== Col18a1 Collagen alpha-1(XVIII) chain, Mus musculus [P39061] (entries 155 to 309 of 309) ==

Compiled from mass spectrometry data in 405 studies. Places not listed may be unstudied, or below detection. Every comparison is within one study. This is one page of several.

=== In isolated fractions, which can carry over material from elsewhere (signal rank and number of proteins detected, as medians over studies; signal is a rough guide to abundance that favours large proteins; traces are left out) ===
* keratinocytes, culture medium [#12 of 330 (1 study)]
* dermal microvascular endothelial cells, extracellular vesicles [#51 of 3300 (1 study)]
* pancreatic ductal adenocarcinoma cells, integrin adhesion complexes [#29 of 420 (1 study)]
* reprogrammed hepatocytes, culture medium [#70 of 1700 (1 study)]
* 4T1 cells, microvesicles [#38 of 460 (1 study)]
* 8661 pancreatic cancer cells, culture medium [#98 of 2600 (1 study)]
* brain endothelial cells, culture medium [#93 of 2000 (1 study)]
* SCLC cells, extracellular vesicles [#120 of 2300 (1 study)]
* bone marrow-derived macrophages, extracellular vesicles [#84 of 830 (1 study)]
* TKE2 cells, extracellular vesicles [#100 of 1200 (1 study)]
* AML12 cells, extracellular vesicles [#46 of 240 (1 study)]
* pancreatic cancer cells, culture medium [#160 of 2800 (1 study)]
* Engelbreth-Holm-Swarm sarcoma, extracellular matrix [#140 of 1600 (1 study)]
* Matrigel, extracellular matrix [#86 of 460 (1 study)]
* C2C12 cells, nucleus [#400 of 5800 (1 study)]
* bone marrow neutrophils, neutrophil extracellular traps (Mus musculus with SFTS virus) [#370 of 4200 (1 study)]
* C2C12 cells, extracellular vesicles [#140 of 540 (1 study)]
* early differentiated embryonic stem cells, chromatin [#380 of 4200 (1 study)]
* C2C12 myotubes, culture medium [#210 of 1200 (1 study)]
* embryonic fibroblasts, culture medium [#180 of 820 (1 study)]
* Renca cells, extracellular vesicles [#180 of 840 (1 study)]
* K7M2 cells, extracellular vesicles [#170 of 700 (1 study)]
* iKras PDAC cells, RNA-bound proteins (OOPS interface) [#320 of 2200 (1 study)]
* astrocytes, culture medium [#410 of 3400 (1 study)]
* embryonic stem cells, mitotic chromosomes [#450 of 3100 (1 study)]
* blood serum, VLDL [#270 of 960 (1 study)]
* primary hepatocytes, culture medium [#520 of 2900 (1 study)]
* pancreas, soluble fraction [#660 of 4000 (1 study)]
* kidney, nuclear extract [#1000 of 7200 (1 study)]
* gonadal white adipocytes, culture medium [#980 of 6900 (1 study)]
* liver, extracellular matrix [#740 of 2800 (1 study)]
* embryonic stem cells, nucleus [#940 of 4200 (1 study)]
* epiblast stem cells, chromatin [#930 of 4000 (1 study)]
* stem cells, chromatin [#1100 of 4600 (1 study)]
* brain endothelial cells, extracellular vesicles [#1100 of 4900 (1 study)]
* small intestinal epithelial cells, membranes [#1300 of 6400 (1 study)]
* small intestinal epithelial cells, cytosol [#1400 of 4900 (1 study)]
* C2C12 cells, cytoplasm [#1700 of 6900 (1 study)]
* lung, nuclear extract [#1800 of 7400 (1 study)]

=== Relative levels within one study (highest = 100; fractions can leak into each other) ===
* kidney 100, liver 44, brain 16
* kidney 100, liver 58, brain 35
* kidney 100, gonadal adipose tissue 91, subcutaneous white adipose tissue 85, stomach 81, down to brain 19
* sciatic nerve 100, dorsal root ganglion 56, paw skin 44, dorsal spinal cord 6
* fractions of neural stem cells: nucleus 100, whole 61, cytosol 41
* septum 100, cerebellum 97, olfactory bulb 45, tectum 44, down to hippocampus 37
* fractions of 4T1 cells: motile vesicles 100, small extracellular vesicles 72, 2800 g pellet 59, large extracellular vesicles 43, down to blebbisomes 15

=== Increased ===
* blood plasma of ApoE knockout mice | Stab1 knockout vs Stab1 wild type, both on ApoE knockout background | quantified only in ApoE-Stab1-KO (n=5)
* cytoplasmic fraction of bone marrow cells from INR leukemic mice co-cultured with bone marrow endothelial cells | Compound 27 Elovl1 inhibitor (5 days) vs vehicle | 2.1× (n=3)
* bone marrow-derived macrophages differentiated in vitro with M-CSF from C57BL/6J mice | LPS plus dexamethasone vs LPS alone (24 h) | 2.3× (n=4)
* interscapular brown adipose tissue of mice | high-fat diet vs normal chow diet | 2.1× (n=4)
* C2C12 mouse myotubes | T-cadherin siRNA vs control siRNA | 1.6× (n=4)
* cultured Kras-driven mouse cancer cells (PMXS vector control line) | 24 h starvation vs untreated | 1.9× (n=3)
* colon of adult C57BL/6 mice | DSS-induced colitis vs healthy control | 1.8× (n=2)
* FFPE colon tissue of mice | DSS colitis vs untreated | 2.6× (n=3)
* decellularized extracellular matrix of colon from mice | DSS colitis day 80 vs healthy | 1.9× (n=5)
* cultured mouse cells with wild-type ZNG1 | Beng50 vs untreated, wild-type cells | quantified only in WT Beng50 (n=4)
* cultured mouse cells with mutant ZNG1 vs cultured mouse cells with wild-type ZNG1 | ZNG1 mutant vs wild type, both with Beng50 | 2.3× (n=4)
* distal colon of mice | treated vs untreated | 2× (n=8)
* mouse embryonic fibroblasts and early iPSC colonies during reprogramming with Yamanaka factors | CYLD-deficient vs wild-type, day 3 of reprogramming | 3× (n=3)
* conditioned Opti-MEM medium (secretome) of doxycycline-induced Cas9 mouse embryonic fibroblasts | Dmxl1 and Dmxl2 double knockout vs control sgRNA | 2.8× (n=5)
* mouse embryonic fibroblasts | CLPP siRNA vs non-targeting control siRNA | 2.1× (n=4)
* mouse embryonic stem cells (E14TG2a) differentiated towards epiblast-like cells | 24 h of epiblast-like cell induction vs untreated | 6.7× (n=4)
* mouse embryonic stem cells (E14TG2a) differentiated towards epiblast-like cells | 48 h of epiblast-like cell induction vs untreated | 7.5× (n=4)
* mouse embryonic stem cells (E14TG2a) differentiated towards epiblast-like cells | 72 h of epiblast-like cell induction vs untreated | 4.3× (n=4)
* mouse E14Tg2a embryonic stem cells | serum/LIF steady state vs 2iL ground state | quantified only in SL steady state (n=3)
* mouse E14Tg2a embryonic stem cells | epiblast-like stem cells (72 h) vs 2iL ground state | quantified only in EpiLSC (n=3)
* mouse E14Tg2a embryonic stem cells | 2iL to serum/LIF for 1 day vs 2iL | quantified only in SL day 1 (n=3)
* mouse E14Tg2a embryonic stem cells | 2iL to serum/LIF for 3 days vs 2iL | quantified only in SL day 3 (n=3); this study has 4 more such comparisons
* mouse E14 embryonic stem cells | mTOR inhibitor (48 h) vs untreated | 5.3× (n=3)
* mouse EPP2 pancreatic cancer cells with doxycycline-induced Cas9 | Ctu1 knockout vs control, both DMSO | 2.6× (n=5)
* mouse EPP2 pancreatic cancer cells with doxycycline-induced Cas9 | Elp3 knockout vs control, both DMSO | 5.7× (n=5)
* mouse EPP2 pancreatic cancer cells with doxycycline-induced Cas9 | 50 nM rapamycin (40 h) vs DMSO in control cells | 1.9× (n=5)
* mouse EPP2 pancreatic cancer cells with doxycycline-induced Cas9 | Ctu1 knockout vs control, both with 50 nM rapamycin | 1.7× (n=5)
* mouse EPP2 pancreatic cancer cells with doxycycline-induced Cas9 | Elp3 knockout vs control, both with 50 nM rapamycin | 2.5× (n=5)
* mouse embryonic stem cell-derived gastruloids | 48 h vs 0 h | 1.8× (n=3)
* mouse embryonic stem cell-derived gastruloids | 120 h vs 0 h | 1.8× (n=3)
* hearts of 26-day-old Bud23 fl/fl mice | Bud23 knockout (Mck-Cre) vs Cre-negative littermate control | 1.7× (n=3)
* heart tissue of mice | heterozygous Chchd10 mutant knock-in vs wild type | 1.7× (n=4)
* hearts of mice | AAV wild-type Rbm20 vs PBS, in wild-type mice | 1.5× (n=4)
* hematopoietic stem cells from mice | Igf2bp2 overexpression vs empty vector | 1.9× (n=5)
* mouse Hepa1-6 hepatoma cells | 6-AN/Cys@ZIF-8 (24 h) vs untreated | 2× (n=4)
* kidney of adult mice | unilateral ureteral obstruction vs sham operation | 4.1× (n=5)
* kidney of mice with hepatocyte-specific Uox deletion and control mice | liver-specific Uox knockout vs control | 1.6× (n=6)
* left ventricle of male C57BL/6J mice | old (20 months) vs young (3 months) | 1.8× (n=5)
* mitochondria isolated from liver of adult C3H/HeJ mice | DEN-induced tumor vs saline-treated liver | 3.2× (n=8)
* mitochondria isolated from liver of adult C3H/HeJ mice | DEN-induced tumor vs nontumor tissue of DEN-treated mice | 4× (n=9)
* liver of C57BL/6N-background mice | Apc/Smad4 intestinal cancer cachexia vs wild-type littermates, females | 1.3× (n=2)
* liver of BALB/c nude mice | SEKI melanoma xenograft cachexia vs tumour-free controls, females | 1.5× (n=2)
* liver of BALB/c nude mice | SEKI melanoma xenograft cachexia vs tumour-free controls, males | 1.6× (n=2)
* liver of male C57BL/6 mice | NPLC0393 vs no NPLC0393, both with CCl4 | 1.3× (n=3)
* liver of LAP-tTA/tetO-MYC mice | MYC-driven hepatocellular carcinoma (MYC on) vs normal liver (MYC off) | 4.4× (n=9)
* livers of adult female mice after 24 h fasting | hepatocyte Tsc1 knockout vs wild type | 1.3× (n=4)
* livers of adult female mice after 24 h fasting | hepatocyte Tsc1 knockout with RagA GTP vs wild type | 1.7× (n=4)
* liver of mice | advanced NASH (fibrotic) vs normal | 1.8× (n=8)
* whole lung of C57BL/6 mice | old (24 months) vs young (3 months) | 2.1× (n=4)
* lung tissue of mice | bleomycin-induced fibrosis at day 28 vs healthy day 0 | 1.5× (n=4)
* mouse MH22a hepatoma cells | tirapazamine-resistant subline (kept in 5 µM tirapazamine) vs parental line | 1.5× (n=3)
* proximal colon of mice | treated vs untreated | 2× (n=8)
* retinas of young adult C57BL/6J mice raised in the dark until P28 then in cyclic light | rd10 retinal degeneration vs wild type | quantified only in rd10 (n=6)
* right ventricle of male C57BL/6J mice | old (20 months) vs young (3 months) | 1.6× (n=5)
* right ventricle of adult mice | high-fat diet, L-NAME and chronic hypoxia vs standard chow diet | 1.6× (n=4)
* sciatic nerve of C57BL/6J mice | 14-week-old vs 4-week-old females | 1.7× (n=3)
* testis of six-week-old male C57 mice | NHWD870 (4 mg/kg, 3 weeks) vs untreated | 1.5× (n=3)
* 24 h urine collections from adult LRP2(fl/fl);apoE-Cre mice | proximal tubule megalin deletion vs Cre-negative control, before cardiac arrest and CPR | 15× (n=2)
* ventricular septum of male C57BL/6J mice | old (20 months) vs young (3 months) | 1.8× (n=5)

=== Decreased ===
* secreted proteins in concentrated culture supernatant of mouse 9091 pancreatic cancer cells | trametinib plus nintedanib (3 days) vs untreated | 2.3× (n=3)
* secreted proteins in concentrated culture supernatant of mouse 9091 pancreatic cancer cells | trametinib plus nintedanib (7 days) vs untreated | 3.6× (n=3)
* primary B cells from mouse lymph nodes | activated vs naive | quantified only in Naive (n=3)
* B cells purified from lymph nodes of adult C57BL/6 mice | anti-CD40 + IL-4 (40 h) vs naive | quantified only in naive (n=3)
* B cells purified from lymph nodes of adult C57BL/6 mice | anti-IgM (40 h) vs naive | quantified only in naive (n=3)
* B cells purified from lymph nodes of adult C57BL/6 mice | anti-IgM + anti-CD40 (40 h) vs naive | quantified only in naive (n=3)
* B cells purified from lymph nodes of adult C57BL/6 mice | anti-IgM + anti-CD40 + IL-4 (40 h) vs naive | quantified only in naive (n=3)
* B cells purified from lymph nodes of adult C57BL/6 mice | anti-IgM + IL-4 (40 h) vs naive | quantified only in naive (n=3)
* mouse brain endothelial bEnd.3 cells | 5 uM corticosterone (24 h) vs medium control | 1.8× (n=5)
* bone marrow-derived macrophages differentiated in vitro with M-CSF from C57BL/6J mice | LPS (10 ng/ml, 24 h) vs untreated | 2.3× (n=4)
* mitochondria isolated from immortalized mouse brown adipocytes differentiated in culture | Mtch2 siRNA knockdown vs control siRNA | 2.2× (n=4)
* cultured Kras-driven mouse cancer cells (PMXS vector control line) | interferon gamma vs untreated | 1.3× (n=3)
* primary CD4+ T cells from mice transduced with a Foxk1 vector vs primary CD4+ T cells from mice transduced with an empty vector | FOXK1 overexpression vs empty vector, both activated with CD3/CD28 for 48 h | 1.7× (n=4)
* mouse embryonic fibroblasts and early iPSC colonies during reprogramming with Yamanaka factors | day 3 vs day 0 of reprogramming, wild-type | 2.4× (n=3)
* mouse embryonic fibroblasts with non-phosphorylatable eIF2α (S51A, A/A) | 200 nM halofuginone (5 h) vs untreated, in eIF2α A/A cells | 2× (n=2)
* female 1.8 XX mouse embryonic stem cells | XO vs XX wild type | 1.6× (n=6)
* epididymal visceral white adipose tissue of mice | 8 weeks high-fat diet vs 8 weeks regular chow | 2.3× (n=5)
* epididymal visceral white adipose tissue of mice | 4 weeks high-fat diet then 4 weeks chow vs 8 weeks regular chow | 2.3× (n=5)
* kidney of C57BL/6J mice | 4 weeks vs 1 week of age | 1.8× (n=10)
* mouse kidney medullary (KM) cells | ethanol vs untreated, in wild-type cells | 2.3× (n=3)
* Lin-negative leukemia stem cells sorted from spleens of leukemic mice | Slc6a6 (TauT) knockout vs wild type | 2.1× (n=5)
* liver of C57BL/6J mice | 4 weeks vs 1 week of age | 2.3× (n=10)
* quiescent primary lung fibroblasts from mice, grown to confluence in culture | 32 °C vs 37 °C, both in 350 mOsm/l medium | 2.3× (n=2)
* neocortex lysate of CD-1 mice | E15.5 vs E14 | 7.3× (n=3)
* conditioned medium of cultured pancreatic cancer cells derived from KPCP mouse tumors | BB94 vs DMSO | 2.1× (n=3)
* primary hepatocytes isolated from liver of adult male C57BL/6NTac mice and 2D-cultured vs liver of adult male C57BL/6NTac mice | 24 h 2D culture of primary hepatocytes vs whole liver | 2.9× (n=8)
* primary myoblasts isolated from mouse gastrocnemius muscle and expanded in culture | ERK inhibitor (24 h) vs DMSO | 2.4× (n=3)

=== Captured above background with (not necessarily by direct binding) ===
* EU-RNA click-chemistry pull-downs from mouse embryonic stem cells | EU-labelled vs no-EU control, 0 h of NANOG degradation | quantified only in EU 0 h (n=3)
* lung tissue of mice | ECM enrichment vs non-enriched lysate | 2.5× (n=6, technical repeats)
* anti-FLAG pull-downs from conditionally immortalized mouse podocytes (hsMPs) expressing 3XFLAG-tagged protein | 3XFLAG-YAP pull-down vs 3XFLAG-Ruby pull-down | 53× (n=5)

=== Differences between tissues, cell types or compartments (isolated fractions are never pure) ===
* extracellular vesicles from mouse 4T1 breast cancer cells | MoVes vs small EVs | 1.5× higher (n=3)
* extracellular vesicles from mouse 4T1 breast cancer cells | MoVes vs large EVs | 2× higher (n=3)
* Mus musculus | brain capillary fraction vs whole brain lysate | 6.2× higher (n=4)
* Mus musculus | cerebellum vs frontal cortex | 2.1× higher (n=8)
* Mus musculus | dorsal spinal cord vs dorsal root ganglia | 9.7× lower (n=6)
* FACS-sorted cells from mouse embryonic stem cell-derived gastruloids | BFP-positive vs reporter-negative cells | 2× higher (n=3)
* Mus musculus | kidney vs brain | 6.3× higher (n=2)
* Mus musculus | kidney vs brain | 2.8× higher (n=2)
* Mus musculus nuclear extract | kidney vs liver, ZT4 | 3.3× higher (n=3)
* Mus musculus nuclear extract | kidney vs liver, ZT7 | 2.8× higher (n=3)
* Mus musculus | liver vs brain | 2.8× higher (n=2)
* Mus musculus | liver vs brain | 1.6× higher (n=2)
* Mus musculus nuclear extract | lung vs liver, ZT10 | 2.6× higher (n=3)
* mouse neural stem cells | nucleus vs whole cell input | 1.6× higher (n=4)
* mouse neural stem cells | nucleus vs cytosol | 2.4× higher (n=4)
* Mus musculus | podocytes vs endothelial cells | 2.1× higher (n=5)
* Mus musculus | epithelial cell-enriched fraction vs whole jejunum tissue | 2.4× lower (n=9)

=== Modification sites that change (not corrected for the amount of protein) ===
* T110 O-GalNAc glycosylation (P39061): submandibular gland of six-month-old male mice | Galnt3 knockout vs wild type | 1.7× higher (n=2)
* T216 O-GalNAc glycosylation (P39061): submandibular gland of six-month-old male mice | Galnt3 knockout vs wild type | 1.5× higher (n=2)
* T765 O-GalNAc glycosylation (P39061): submandibular gland of six-month-old male mice | Galnt3 knockout vs wild type | 1.4× higher (n=2)